## OJ1149_C12.24 – Putative callose synthase 1 catalytic subunit, Oryza sativa

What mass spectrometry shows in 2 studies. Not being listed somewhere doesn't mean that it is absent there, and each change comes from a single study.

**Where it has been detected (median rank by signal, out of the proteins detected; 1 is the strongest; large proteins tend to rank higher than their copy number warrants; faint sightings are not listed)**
- cultured cells | no. 1200 of 1900 (1 study)

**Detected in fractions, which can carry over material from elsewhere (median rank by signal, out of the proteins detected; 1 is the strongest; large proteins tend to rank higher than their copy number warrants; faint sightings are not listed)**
- etiolated seedling, plasma membrane | no. 57 of 1500 (1 study)
- leaf sheath, plasma membrane | no. 79 of 1900 (1 study)